## Proteins in culture supernatant of an artificial four-member bovine gut bacterial consortium grown on fructose (rows 1–290 of 1160)

Four gut anaerobes of the study's bovine consortium (Prevotella ruminicola, Megasphaera elsdenii, Butyrivibrio fibrisolvens and Anaerobutyricum hallii) were grown in YCFA medium with fructose. The study contrasts this 'artificial' consortium with one grown together. After the cells were removed by centrifugation, proteins in the supernatant were concentrated on StrataClean beads and measured by label-free mass spectrometry.

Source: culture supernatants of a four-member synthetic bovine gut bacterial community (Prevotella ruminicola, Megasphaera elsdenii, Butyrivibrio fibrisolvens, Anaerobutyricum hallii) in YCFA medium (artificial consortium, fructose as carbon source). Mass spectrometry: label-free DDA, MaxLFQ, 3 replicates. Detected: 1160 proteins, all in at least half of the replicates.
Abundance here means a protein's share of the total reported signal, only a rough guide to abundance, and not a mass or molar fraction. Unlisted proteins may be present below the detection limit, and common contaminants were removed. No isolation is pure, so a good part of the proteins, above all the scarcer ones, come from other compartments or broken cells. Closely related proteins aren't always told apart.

1. SHI26979.1, elongation factor Tu from Butyrivibrio fibrisolvens: 3.6%
2. SHH83935.1, pyruvate phosphate dikinase from Butyrivibrio fibrisolvens: 2.1%
3. SHI26144.1, hypothetical protein SAMN02745229_02531 from Butyrivibrio fibrisolvens: 2%
4. SHI15246.1, elongation factor Ts from Butyrivibrio fibrisolvens: 2%
5. SHH02081.1, NifU homolog involved in Fe-S cluster formation from Butyrivibrio fibrisolvens: 1.8%
6. SHI27824.1, Protein of unknown function from Butyrivibrio fibrisolvens: 1.6%
7. SHI72338.1, butyryl-CoA dehydrogenase from Butyrivibrio fibrisolvens: 1.6%
8. SHI53714.1, L-fucose isomerase from Butyrivibrio fibrisolvens: 1.5%
9. SHI28581.1, formate C-acetyltransferase from Butyrivibrio fibrisolvens: 1.5%
10. WP_013063408.1, lipoprotein from Prevotella ruminicola: 1.5%
11. SHH94887.1, hypothetical protein SAMN02745229_01294 from Butyrivibrio fibrisolvens: 1.3%
12. SHI26946.1, large subunit ribosomal protein L7/L12 from Butyrivibrio fibrisolvens: 1.2%
13. SHI26974.1, elongation factor G from Butyrivibrio fibrisolvens: 1.1%
14. SHI72378.1, 3-hydroxybutyryl-CoA dehydrogenase from Butyrivibrio fibrisolvens: 1.1%
15. SHI04622.1, pyruvate-ferredoxin/flavodoxin oxidoreductase from Butyrivibrio fibrisolvens: 1.1%
16. SHH69157.1, putative multiple sugar transport system substrate-binding protein from Butyrivibrio fibrisolvens: 1%
17. SHI83999.1, glyceraldehyde 3-phosphate dehydrogenase from Butyrivibrio fibrisolvens: 0.92%
18. AVO73494.1, 50S ribosomal protein L21 from Megasphaera elsdenii: 0.83%
19. AVO74243.1, dinitrogenase iron-molybdenum cofactor biosynthesis protein from Megasphaera elsdenii: 0.81%
20. SHI72426.1, enoyl-CoA hydratase from Butyrivibrio fibrisolvens: 0.8%
21. WP_013064454.1, OmpA family protein from Prevotella ruminicola: 0.78%
22. SHI26862.1, phosphate butyryltransferase from Butyrivibrio fibrisolvens: 0.74%
23. SHI72300.1, electron transfer flavoprotein beta subunit from Butyrivibrio fibrisolvens: 0.72%
24. SHI12787.1, DNA-binding protein HU-beta from Butyrivibrio fibrisolvens: 0.55%
25. SHI05043.1, small subunit ribosomal protein S6 from Butyrivibrio fibrisolvens: 0.53%
26. SHI46994.1, arabinogalactan oligomer / maltooligosaccharide transport system substrate-binding protein from Butyrivibrio fibrisolvens: 0.52%
27. WP_013065733.1, lipoprotein: 0.52%
28. SHI84552.1, small subunit ribosomal protein S1 from Butyrivibrio fibrisolvens: 0.51%
29. WP_013063865.1, type I glyceraldehyde-3-phosphate dehydrogenase: 0.51%
30. SHI18757.1, Rubrerythrin from Butyrivibrio fibrisolvens: 0.48%
31. AVO75011.1, outer membrane insertion signal from Megasphaera elsdenii: 0.47%
32. SHI25612.1, 2-dehydro-3-deoxygluconokinase from Butyrivibrio fibrisolvens: 0.46%
33. SHI84055.1, phosphoglycerate kinase from Butyrivibrio fibrisolvens: 0.46%
34. SHI29611.1, fructose-bisphosphate aldolase, class II from Butyrivibrio fibrisolvens: 0.45%
35. SHI72257.1, electron transfer flavoprotein alpha subunit from Butyrivibrio fibrisolvens: 0.43%
36. SHH85143.1, beta-fructofuranosidase from Butyrivibrio fibrisolvens: 0.43%
37. SHI40166.1, threonyl-tRNA synthetase from Butyrivibrio fibrisolvens: 0.41%
38. SHI92496.1, IMP dehydrogenase from Butyrivibrio fibrisolvens: 0.38%
39. SHI98348.1, ATP-dependent Clp protease, protease subunit from Butyrivibrio fibrisolvens: 0.37%
40. SHI55703.1, replication restart DNA helicase PriA from Butyrivibrio fibrisolvens: 0.37%
41. SHI17678.1, sucrose phosphorylase from Butyrivibrio fibrisolvens: 0.36%
42. SHH11616.1, Nucleoside-diphosphate-sugar epimerase from Butyrivibrio fibrisolvens: 0.35%
43. AVO74298.1, cysteine synthase A from Megasphaera elsdenii: 0.35%
44. SHI59313.1, polyribonucleotide nucleotidyltransferase from Butyrivibrio fibrisolvens: 0.34%
45. SHH82532.1, 3-deoxy-D-arabinoheptulosonate-7-phosphate synthase from Butyrivibrio fibrisolvens: 0.31%
46. WP_013063070.1, hypothetical protein: 0.31%
47. WP_013063873.1, serpin family protein from Prevotella ruminicola: 0.3%
48. SHI26952.1, DNA-directed RNA polymerase subunit beta from Butyrivibrio fibrisolvens: 0.3%
49. SHH01852.1, thioredoxin from Butyrivibrio fibrisolvens: 0.28%
50. WP_013065322.1, nitrogen-fixing protein NifU: 0.28%
51. SHI15944.1, chaperonin GroEL from Butyrivibrio fibrisolvens: 0.28%
52. SHI04001.1, UDP-glucuronate decarboxylase from Butyrivibrio fibrisolvens: 0.27%
53. SHI29118.1, multiple sugar transport system ATP-binding protein from Butyrivibrio fibrisolvens: 0.27%
54. SHI29994.1, GMP synthase (glutamine-hydrolysing) from Butyrivibrio fibrisolvens: 0.27%
55. SHH12853.1, oligopeptide transport system substrate-binding protein from Butyrivibrio fibrisolvens: 0.27%
56. AVO75295.1, HU family DNA-binding protein from Megasphaera elsdenii: 0.26%, found in 2 of 3
57. SHI53760.1, Lyzozyme M1 (1,4-beta-N-acetylmuramidase), GH25 family from Butyrivibrio fibrisolvens: 0.26%
58. SHI24101.1, alanyl-tRNA synthetase from Butyrivibrio fibrisolvens: 0.25%
59. WP_013063031.1, elongation factor Tu: 0.24%
60. SHJ05842.1, phosphoglucomutase from Butyrivibrio fibrisolvens: 0.24%
61. SHI26957.1, DNA-directed RNA polymerase subunit beta' from Butyrivibrio fibrisolvens: 0.24%
62. SHI17667.1, raffinose/stachyose/melibiose transport system substrate-binding protein from Butyrivibrio fibrisolvens: 0.24%
63. SHI27155.1, DNA-directed RNA polymerase subunit alpha from Butyrivibrio fibrisolvens: 0.24%
64. SHI93832.1, hypothetical protein SAMN02745229_03866 from Butyrivibrio fibrisolvens: 0.24%
65. SHI02920.1, superoxide reductase from Butyrivibrio fibrisolvens: 0.23%
66. WP_013065435.1, MotA/TolQ/ExbB proton channel family protein from Prevotella ruminicola: 0.22%
67. SHI53182.1, aspartyl-tRNA synthetase from Butyrivibrio fibrisolvens: 0.22%
68. AVO74657.1, acetyl-CoA C-acetyltransferase from Megasphaera elsdenii: 0.22%
69. SHI29334.1, DNA-binding protein HU-beta from Butyrivibrio fibrisolvens: 0.22%
70. AVO73524.1, 3-hydroxybutyryl-CoA dehydrogenase from Megasphaera elsdenii: 0.21%
71. SHI24395.1, elongation factor G from Butyrivibrio fibrisolvens: 0.21%
72. SHH48616.1, 5'-deoxynucleotidase from Butyrivibrio fibrisolvens: 0.21%
73. SHI71951.1, Listeria/Bacterioides repeat-containing protein, partial from Butyrivibrio fibrisolvens: 0.21%
74. WP_013065620.1, OmpA family protein from Prevotella ruminicola: 0.2%
75. SHI28945.1, lysyl-tRNA synthetase, class 2 from Butyrivibrio fibrisolvens: 0.2%
76. SHI72467.1, acetyl-CoA C-acetyltransferase from Butyrivibrio fibrisolvens: 0.2%
77. WP_028907532.1, hypothetical protein: 0.2%
78. AVO73554.1, cold shock domain-containing protein from Megasphaera elsdenii: 0.2%, found in 2 of 3
79. SHI49353.1, [acyl-carrier-protein] S-malonyltransferase from Butyrivibrio fibrisolvens: 0.2%
80. WP_013063286.1, 50S ribosomal protein L7/L12: 0.2%
81. SHI26151.1, fructose-bisphosphate aldolase, class II from Butyrivibrio fibrisolvens: 0.19%
82. SHI58327.1, ribosome recycling factor from Butyrivibrio fibrisolvens: 0.19%
83. SHH94531.1, glycerate dehydrogenase from Butyrivibrio fibrisolvens: 0.18%
84. SHI46531.1, phosphoribosylformylglycinamidine cyclo-ligase from Butyrivibrio fibrisolvens: 0.18%
85. WP_013064757.1, 3-phosphoserine/phosphohydroxythreonine transaminase: 0.18%
86. SHI49208.1, 3-hydroxyacyl-[acyl-carrier-protein] dehydratase from Butyrivibrio fibrisolvens: 0.18%
87. SHI47148.1, putative hydrolase of the HAD superfamily from Butyrivibrio fibrisolvens: 0.18%
88. SHI47303.1, phosphoribosylformylglycinamidine synthase from Butyrivibrio fibrisolvens: 0.18%
89. SHI53861.1, UDP-glucose 4-epimerase from Butyrivibrio fibrisolvens: 0.18%
90. WP_013064050.1, HU family DNA-binding protein: 0.18%
91. SHI39295.1, methionyl-tRNA synthetase from Butyrivibrio fibrisolvens: 0.17%
92. SHI40209.1, SEC-C motif-containing protein from Butyrivibrio fibrisolvens: 0.17%
93. WP_041385597.1, SPOR domain-containing protein from Prevotella ruminicola: 0.17%
94. SHI43357.1, Isoleucyl-tRNA synthetase from Butyrivibrio fibrisolvens: 0.17%
95. SHI12899.1, ech hydrogenase subunit E from Butyrivibrio fibrisolvens: 0.17%
96. WP_013063610.1, DUF3987 domain-containing protein from Prevotella ruminicola: 0.17%
97. SHI10847.1, Threonine dehydrogenase from Butyrivibrio fibrisolvens: 0.17%
98. AVO74074.1, 50S ribosomal protein L7/L12 from Megasphaera elsdenii: 0.16%
99. SHI25345.1, cysteinyl-tRNA synthetase from Butyrivibrio fibrisolvens: 0.16%
100. SHH83862.1, ATPase components of ABC transporters with duplicated ATPase domains from Butyrivibrio fibrisolvens: 0.16%
101. AVO74436.1, 30S ribosomal protein S8 from Megasphaera elsdenii: 0.16%
102. SHH70512.1, L-arabinose isomerase from Butyrivibrio fibrisolvens: 0.16%
103. SHI84107.1, triosephosphate isomerase from Butyrivibrio fibrisolvens: 0.16%
104. SHI92359.1, aspartate kinase from Butyrivibrio fibrisolvens: 0.16%
105. WP_074683752.1, hypothetical protein: 0.16%
106. SHI36298.1, 6-phosphofructokinase from Butyrivibrio fibrisolvens: 0.15%
107. WP_013063730.1, porin family protein from Prevotella ruminicola: 0.15%
108. SHH70477.1, Sugar (pentulose or hexulose) kinase from Butyrivibrio fibrisolvens: 0.15%
109. SHI28613.1, xylulokinase from Butyrivibrio fibrisolvens: 0.15%
110. SHH03667.1, ferredoxin--NADP+ reductase from Butyrivibrio fibrisolvens: 0.15%
111. SHI26124.1, DNA-binding response regulator, OmpR family, contains REC and winged-helix (wHTH) domain from Butyrivibrio fibrisolvens: 0.15%
112. AVO74075.1, 50S ribosomal protein L10 from Megasphaera elsdenii: 0.15%
113. SHI38613.1, haloacid dehalogenase-like hydrolase from Butyrivibrio fibrisolvens: 0.15%
114. SHH89305.1, putative multiple sugar transport system substrate-binding protein from Butyrivibrio fibrisolvens: 0.15%
115. SHI28932.1, transcription elongation factor GreA from Butyrivibrio fibrisolvens: 0.15%, found in 2 of 3
116. SHH70392.1, transketolase from Butyrivibrio fibrisolvens: 0.15%
117. SHI13905.1, arabinoxylan arabinofuranohydrolase from Butyrivibrio fibrisolvens: 0.15%
118. WP_013064390.1, hypothetical protein from Prevotella ruminicola: 0.14%
119. WP_013065231.1, phosphoenolpyruvate carboxykinase (ATP): 0.14%
120. SHI48475.1, leucyl-tRNA synthetase from Butyrivibrio fibrisolvens: 0.14%
121. SHI20575.1, hypothetical protein SAMN02745229_02069 from Butyrivibrio fibrisolvens: 0.14%
122. SHI72678.1, two-component system, chemotaxis family, response regulator CheY from Butyrivibrio fibrisolvens: 0.14%
123. WP_013064675.1, DUF4842 domain-containing protein from Prevotella ruminicola: 0.14%
124. SHI70787.1, putative aldouronate transport system substrate-binding protein from Butyrivibrio fibrisolvens: 0.14%
125. SHI90054.1, UDP-N-acetylmuramoylalanyl-D-glutamate--2,6-diaminopimelate ligase from Butyrivibrio fibrisolvens: 0.14%
126. WP_013064049.1, phosphoribosylaminoimidazolecarboxamide formyltransferase: 0.14%
127. AVO74010.1, flavodoxin from Megasphaera elsdenii: 0.13%, found in 2 of 3
128. SHI17688.1, alpha-galactosidase from Butyrivibrio fibrisolvens: 0.13%
129. SHH93999.1, hypothetical protein SAMN02745229_01245 from Butyrivibrio fibrisolvens: 0.13%
130. AVO73689.1, chaperonin GroEL from Megasphaera elsdenii: 0.13%
131. AVO74968.1, acyl-CoA dehydrogenase, short-chain specific from Megasphaera elsdenii: 0.13%
132. SHI18563.1, multiple sugar transport system substrate-binding protein from Butyrivibrio fibrisolvens: 0.13%
133. AVO74305.1, FAD-dependent oxidoreductase from Megasphaera elsdenii: 0.13%
134. SHI72508.1, putative sigma-54 modulation protein from Butyrivibrio fibrisolvens: 0.13%
135. WP_013065104.1, class II fructose-1,6-bisphosphate aldolase from Prevotella ruminicola: 0.13%
136. SHI27053.1, large subunit ribosomal protein L14 from Butyrivibrio fibrisolvens: 0.13%
137. SHH52783.1, phosphotransferase system, enzyme I, PtsI from Butyrivibrio fibrisolvens: 0.13%
138. AVO75202.1, manganese-dependent inorganic pyrophosphatase from Megasphaera elsdenii: 0.12%, found in 2 of 3
139. SHI11929.1, histidyl-tRNA synthetase from Butyrivibrio fibrisolvens: 0.12%
140. SHI26001.1, Fe-S cluster assembly protein SufB from Butyrivibrio fibrisolvens: 0.12%
141. WP_013064571.1, hypothetical protein from Prevotella ruminicola: 0.12%
142. AVO74180.1, HPr family phosphocarrier protein from Megasphaera elsdenii: 0.12%
143. SHH85794.1, beta-glucosidase from Butyrivibrio fibrisolvens: 0.12%
144. WP_013065372.1, pyruvate:ferredoxin (flavodoxin) oxidoreductase: 0.12%
145. SHH55478.1, hypothetical protein SAMN02745229_00656 from Butyrivibrio fibrisolvens: 0.12%
146. SHI25225.1, arginyl-tRNA synthetase from Butyrivibrio fibrisolvens: 0.12%
147. SHI15958.1, chaperonin GroES from Butyrivibrio fibrisolvens: 0.12%, found in 2 of 3
148. AVO74874.1, diaminopimelate decarboxylase from Megasphaera elsdenii: 0.12%, found in 2 of 3
149. SHI46329.1, orotidine-5'-phosphate decarboxylase from Butyrivibrio fibrisolvens: 0.12%
150. SHI23224.1, phosphoribosyl-ATP pyrophosphatase /phosphoribosyl-AMP cyclohydrolase from Butyrivibrio fibrisolvens: 0.12%
151. SHH42211.1, phosphoserine aminotransferase apoenzyme from Butyrivibrio fibrisolvens: 0.11%
152. SHI42405.1, endo-1,4-beta-xylanase from Butyrivibrio fibrisolvens: 0.11%
153. AVO73505.1, ferrous iron transport protein B from Megasphaera elsdenii: 0.11%
154. AVO74144.1, flagellar motor protein MotB from Megasphaera elsdenii: 0.11%
155. SHI26869.1, butyrate kinase from Butyrivibrio fibrisolvens: 0.11%
156. SHI24346.1, malate dehydrogenase (oxaloacetate-decarboxylating) from Butyrivibrio fibrisolvens: 0.11%
157. WP_013064485.1, TonB-dependent receptor from Prevotella ruminicola: 0.11%
158. WP_013063889.1, rubrerythrin family protein: 0.11%
159. SHI24056.1, Acetyl-CoA carboxylase, carboxyltransferase component from Butyrivibrio fibrisolvens: 0.11%
160. SHI24110.1, glycyl-tRNA synthetase from Butyrivibrio fibrisolvens: 0.11%
161. SHI20779.1, molecular chaperone DnaK from Butyrivibrio fibrisolvens: 0.11%
162. SHI70121.1, hypothetical protein SAMN02745229_03482 from Butyrivibrio fibrisolvens: 0.1%
163. AVO75038.1, hypothetical protein C6362_08905 from Megasphaera elsdenii: 0.1%
164. SHH45800.1, ABC-type glycerol-3-phosphate transport system, substrate-binding protein from Butyrivibrio fibrisolvens: 0.1%
165. WP_041385886.1, LruC domain-containing protein from Prevotella ruminicola: 0.1%
166. WP_013065299.1, OmpH family outer membrane protein: 0.1%
167. SHI58847.1, NusA antitermination factor from Butyrivibrio fibrisolvens: 0.1%
168. SHI20371.1, GDPmannose 4,6-dehydratase from Butyrivibrio fibrisolvens: 0.1%
169. SHH03206.1, 6-phosphogluconolactonase from Butyrivibrio fibrisolvens: 0.1%
170. AVO74418.1, elongation factor Tu from Megasphaera elsdenii: 0.1%
171. SHI15689.1, DNA topoisomerase-1 from Butyrivibrio fibrisolvens: 0.1%
172. WP_013065265.1, AhpC/TSA family protein from Prevotella ruminicola: 0.1%, found in 2 of 3
173. SHI25997.1, Uncharacterized protein family (UPF0051) from Butyrivibrio fibrisolvens: 0.1%
174. SHI24501.1, phenylalanyl-tRNA synthetase beta subunit from Butyrivibrio fibrisolvens: 0.099%
175. SHI27793.1, aspartate-ammonia ligase from Butyrivibrio fibrisolvens: 0.098%
176. SHI53803.1, UDP-N-acetylglucosamine/UDP-N-acetylgalactosaminediphosphorylase from Butyrivibrio fibrisolvens: 0.098%
177. SHI40628.1, GTP-binding protein from Butyrivibrio fibrisolvens: 0.098%
178. SHI27161.1, large subunit ribosomal protein L17 from Butyrivibrio fibrisolvens: 0.098%
179. SHH03825.1, hypothetical protein SAMN02745229_00059 from Butyrivibrio fibrisolvens: 0.098%
180. SHI34919.1, phosphoenolpyruvate carboxykinase (ATP) from Butyrivibrio fibrisolvens: 0.098%
181. SHI20535.1, carbohydrate diacid regulator from Butyrivibrio fibrisolvens: 0.097%
182. WP_013064789.1, OmpH family outer membrane protein from Prevotella ruminicola: 0.097%
183. AVO74485.1, orotate phosphoribosyltransferase from Megasphaera elsdenii: 0.097%
184. SHI27777.1, valyl-tRNA synthetase from Butyrivibrio fibrisolvens: 0.097%
185. SHI29052.1, methionyl-tRNA synthetase from Butyrivibrio fibrisolvens: 0.097%
186. SHI24023.1, oxaloacetate decarboxylase, alpha subunit from Butyrivibrio fibrisolvens: 0.096%
187. SHI56765.1, seryl-tRNA synthetase from Butyrivibrio fibrisolvens: 0.096%
188. SHI27072.1, small subunit ribosomal protein S8 from Butyrivibrio fibrisolvens: 0.095%
189. SHI85187.1, threonine synthase from Butyrivibrio fibrisolvens: 0.094%
190. WP_013065441.1, energy transducer TonB from Prevotella ruminicola: 0.094%
191. SHI18800.1, fibro-slime domain-containing protein/pilin isopeptide linkage domain-containing protein from Butyrivibrio fibrisolvens: 0.094%
192. SHI20366.1, GDP-L-fucose synthase from Butyrivibrio fibrisolvens: 0.093%
193. AVO74197.1, hypothetical protein C6362_04165 from Megasphaera elsdenii: 0.093%
194. SHI27642.1, diaminopimelate dehydrogenase from Butyrivibrio fibrisolvens: 0.093%
195. WP_013065456.1, 3-phosphoglycerate dehydrogenase: 0.092%
196. SHI26939.1, large subunit ribosomal protein L10 from Butyrivibrio fibrisolvens: 0.092%
197. SHI27063.1, large subunit ribosomal protein L5 from Butyrivibrio fibrisolvens: 0.092%
198. WP_013063861.1, 30S ribosomal protein S16: 0.092%
199. WP_013064508.1, NADP-specific glutamate dehydrogenase from Prevotella ruminicola: 0.091%
200. SHI88704.1, UDP-glucose 4-epimerase from Butyrivibrio fibrisolvens: 0.091%
201. SHI12701.1, phosphoglucomutase from Butyrivibrio fibrisolvens: 0.091%
202. SHI04344.1, glucose-1-phosphate adenylyltransferase from Butyrivibrio fibrisolvens: 0.09%
203. SHI43585.1, aconitate hydratase from Butyrivibrio fibrisolvens: 0.089%
204. SHH85117.1, putative aldouronate transport system substrate-binding protein from Butyrivibrio fibrisolvens: 0.089%
205. WP_013063989.1, aminopeptidase: 0.089%
206. SHI39594.1, pyruvate kinase from Butyrivibrio fibrisolvens: 0.088%
207. SHI22195.1, L-ascorbate metabolism protein UlaG, beta-lactamase superfamily from Butyrivibrio fibrisolvens: 0.088%
208. WP_013064077.1, 50S ribosomal protein L10: 0.088%
209. SHI72552.1, Cell wall-associated hydrolase, NlpC family from Butyrivibrio fibrisolvens: 0.088%
210. AVO74582.1, bifunctional 4-hydroxy-3-methylbut-2-enyl diphosphate reductase/30S ribosomal protein S1 from Megasphaera elsdenii: 0.088%
211. SHI23304.1, large subunit ribosomal protein L21 from Butyrivibrio fibrisolvens: 0.088%
212. SHH47508.1, acetate kinase from Butyrivibrio fibrisolvens: 0.088%
213. etfB, Electron transfer flavoprotein subunit beta from Megasphaera elsdenii: 0.088%
214. SHI58284.1, uridylate kinase from Butyrivibrio fibrisolvens: 0.087%
215. WP_013064482.1, elongation factor Ts: 0.086%
216. SHH66539.1, gluconate 5-dehydrogenase from Butyrivibrio fibrisolvens: 0.086%
217. WP_143040130.1, beta-glucosidase from Prevotella ruminicola: 0.086%
218. WP_013063597.1, 50S ribosomal protein L21: 0.085%
219. SHI18877.1, hypothetical protein SAMN02745229_01983 from Butyrivibrio fibrisolvens: 0.085%
220. SHI27093.1, small subunit ribosomal protein S5 from Butyrivibrio fibrisolvens: 0.084%
221. SHH85878.1, Beta-xylosidase from Butyrivibrio fibrisolvens: 0.084%
222. SHI72756.1, SseB protein N-terminal domain-containing protein from Butyrivibrio fibrisolvens: 0.083%
223. SHH12371.1, ABC-type glycerol-3-phosphate transport system, substrate-binding protein from Butyrivibrio fibrisolvens: 0.083%
224. SHH66505.1, Ribose 5-phosphate isomerase RpiB from Butyrivibrio fibrisolvens: 0.082%
225. SHI04368.1, UDP-N-acetylmuramate--alanine ligase from Butyrivibrio fibrisolvens: 0.082%
226. AVO74656.1, acetyl-CoA C-acetyltransferase from Megasphaera elsdenii: 0.082%
227. SHI58092.1, diguanylate cyclase (GGDEF) domain-containing protein from Butyrivibrio fibrisolvens: 0.082%
228. SHH70425.1, transketolase from Butyrivibrio fibrisolvens: 0.082%
229. SHI25965.1, hypothetical protein SAMN02745229_02497 from Butyrivibrio fibrisolvens: 0.081%
230. SHH83063.1, aspartate carbamoyltransferase from Butyrivibrio fibrisolvens: 0.081%
231. AVO74508.1, type I glyceraldehyde-3-phosphate dehydrogenase from Megasphaera elsdenii: 0.081%
232. SHI28609.1, protein of unknown function from Butyrivibrio fibrisolvens: 0.081%
233. SHI26920.1, large subunit ribosomal protein L11 from Butyrivibrio fibrisolvens: 0.08%, found in 2 of 3
234. WP_013063842.1, response regulator transcription factor: 0.08%
235. WP_013065241.1, tetratricopeptide repeat protein: 0.079%
236. SHH93979.1, Protein of unknown function from Butyrivibrio fibrisolvens: 0.079%
237. WP_041386892.1, TonB-dependent receptor from Prevotella ruminicola: 0.079%
238. SHI26310.1, hypothetical protein SAMN02745229_02554 from Butyrivibrio fibrisolvens: 0.078%
239. SHI27119.1, Adenylate kinase from Butyrivibrio fibrisolvens: 0.078%
240. WP_013065329.1, hypothetical protein from Prevotella ruminicola: 0.078%
241. AVO74408.1, NADP-specific glutamate dehydrogenase from Megasphaera elsdenii: 0.077%
242. SHI52269.1, peptidyl-prolyl cis-trans isomerase B (cyclophilin B) from Butyrivibrio fibrisolvens: 0.076%
243. SHI11490.1, Adenylosuccinate synthetase from Butyrivibrio fibrisolvens: 0.076%
244. WP_013063848.1, lipoprotein: 0.076%
245. SHH47466.1, phosphate acetyltransferase from Butyrivibrio fibrisolvens: 0.076%
246. WP_013064141.1, 30S ribosomal protein S8: 0.075%
247. SHI46071.1, cysteine synthase A from Butyrivibrio fibrisolvens: 0.075%
248. AVO74511.1, phosphoglycerate kinase from Megasphaera elsdenii: 0.075%
249. WP_013065722.1, sugar kinase: 0.075%
250. SHI24512.1, phenylalanyl-tRNA synthetase, alpha subunit from Butyrivibrio fibrisolvens: 0.075%
251. SHI55562.1, alpha-N-arabinofuranosidase from Butyrivibrio fibrisolvens: 0.075%
252. AVO74512.1, triose-phosphate isomerase from Megasphaera elsdenii: 0.074%
253. SHH93898.1, DNA-binding protein HU-beta from Butyrivibrio fibrisolvens: 0.074%
254. SHH54163.1, UDP-N-acetylmuramoylalanine--D-glutamate ligase from Butyrivibrio fibrisolvens: 0.074%
255. SHH02046.1, GGGtGRT protein from Butyrivibrio fibrisolvens: 0.073%
256. SHI70739.1, cellobiose phosphorylase from Butyrivibrio fibrisolvens: 0.073%
257. AVO73685.1, RidA family protein from Megasphaera elsdenii: 0.073%
258. SHI27032.1, small subunit ribosomal protein S3 from Butyrivibrio fibrisolvens: 0.073%
259. WP_013064963.1, 50S ribosomal protein L11: 0.073%
260. SHH94261.1, TIGR00255 family protein from Butyrivibrio fibrisolvens: 0.073%
261. SHH66942.1, saccharopine dehydrogenase (NAD+, L-lysine forming) from Butyrivibrio fibrisolvens: 0.073%
262. WP_013064397.1, IMP dehydrogenase: 0.072%
263. WP_013064693.1, TonB-dependent receptor from Prevotella ruminicola: 0.072%
264. SHH85517.1, 4-methyl-5(b-hydroxyethyl)-thiazole monophosphate biosynthesis from Butyrivibrio fibrisolvens: 0.072%
265. SHI98393.1, trigger factor from Butyrivibrio fibrisolvens: 0.071%
266. SHI50009.1, glutathione peroxidase from Butyrivibrio fibrisolvens: 0.071%
267. WP_013065079.1, glucosamine-6-phosphate deaminase: 0.071%
268. SHH53499.1, glutamate dehydrogenase (NADP+) from Butyrivibrio fibrisolvens: 0.07%
269. WP_041385484.1, insulinase family protein from Prevotella ruminicola: 0.07%
270. AVO75048.1, pyruvate:ferredoxin (flavodoxin) oxidoreductase from Megasphaera elsdenii: 0.07%
271. SHH42247.1, D-3-phosphoglycerate dehydrogenase from Butyrivibrio fibrisolvens: 0.07%
272. SHH88488.1, glutamyl-tRNA synthetase from Butyrivibrio fibrisolvens: 0.07%
273. WP_013063010.1, trigger factor: 0.07%
274. SHI18727.1, xylulose-5-phosphate/fructose-6-phosphate phosphoketolase from Butyrivibrio fibrisolvens: 0.07%
275. SHI29943.1, asparaginyl-tRNA synthetase from Butyrivibrio fibrisolvens: 0.069%
276. WP_013065728.1, 50S ribosomal protein L1: 0.069%
277. SHI24452.1, indolepyruvate ferredoxin oxidoreductase alpha subunit from Butyrivibrio fibrisolvens: 0.069%
278. SHI49446.1, 3-oxoacyl-[acyl-carrier-protein] synthase-3 from Butyrivibrio fibrisolvens: 0.069%
279. WP_013064630.1, diphosphate--fructose-6-phosphate 1-phosphotransferase from Prevotella ruminicola: 0.069%
280. SHH66770.1, multiple sugar transport system substrate-binding protein from Butyrivibrio fibrisolvens: 0.068%
281. WP_013064135.1, peptidylprolyl isomerase from Prevotella ruminicola: 0.068%
282. WP_013065033.1, galactose mutarotase: 0.068%
283. AVO73717.1, IMP dehydrogenase from Megasphaera elsdenii: 0.068%, found in 2 of 3
284. SHI28357.1, Ig-like domain (group 2) from Butyrivibrio fibrisolvens: 0.068%
285. SHI28351.1, dTDP-glucose 4,6-dehydratase from Butyrivibrio fibrisolvens: 0.067%
286. AVO74635.1, elongation factor P from Megasphaera elsdenii: 0.067%
287. WP_028907129.1, 2-oxoglutarate oxidoreductase: 0.067%, found in 2 of 3
288. WP_013064750.1, TonB-dependent receptor from Prevotella ruminicola: 0.067%
289. SHH69564.1, multiple sugar transport system substrate-binding protein from Butyrivibrio fibrisolvens: 0.067%
290. SHH82920.1, anthranilate synthase component 1 from Butyrivibrio fibrisolvens: 0.067%

Cytoplasmic proteins lead the list: elongation factors Tu, Ts and G, pyruvate phosphate dikinase and butyrate-pathway enzymes. Much of the signal therefore probably comes from lysed cells and not from true secretion. Surface and exported proteins such as lipoproteins, an OmpA family protein and a beta-fructofuranosidase are also among the more abundant entries.